# RPS4A – Small ribosomal subunit protein eS4A in Saccharomyces cerevisiae

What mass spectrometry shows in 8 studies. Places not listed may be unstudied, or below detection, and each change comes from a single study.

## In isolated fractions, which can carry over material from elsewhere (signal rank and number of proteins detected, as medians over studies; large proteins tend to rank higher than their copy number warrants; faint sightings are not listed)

• cultured cells, carbonate-washed membranes | no. 2 of 2900 (1 study)
• cultured cells, crude membranes | no. 9 of 3500 (1 study)
• cultured cells, ribosomes | no. 7 of 1900 (1 study)
• cultured cells, nucleus | no. 19 of 3400 (1 study)
• cultured cells, ER membranes, Rtn1 immunoisolation | no. 34 of 2300 (1 study)
• cultured cells, ER membranes, Elo3 immunoisolation | no. 40 of 2100 (1 study)
• cultured cells, chromatin | no. 71 of 4600 (1 study)
• cultured cells, vacuolar membrane | no. 210 of 2600 (1 study)

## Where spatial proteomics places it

• ribosome | yeast cells

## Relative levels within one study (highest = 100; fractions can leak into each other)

• fractions of cultured cells: carbonate-washed membranes 100, crude membranes 74, whole 44, ER membranes, Rtn1 immunoisolation 24

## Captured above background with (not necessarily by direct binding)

• TAP pull-downs from Saccharomyces cerevisiae BY4741 cells grown in YPD | Prp43-TAP pull-down vs untagged control pull-down | 11× (n=4)

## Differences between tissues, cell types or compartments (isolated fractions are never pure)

• Saccharomyces cerevisiae cells expressing Elo3 bait grown in SCD complete medium | Elo3-isolated ER membranes vs whole cell lysate | 1.7× higher (n=3)
• Saccharomyces cerevisiae cells expressing Rtn1 bait grown in SCD complete medium | Rtn1-isolated ER membranes vs whole cell lysate | 1.9× higher (n=3)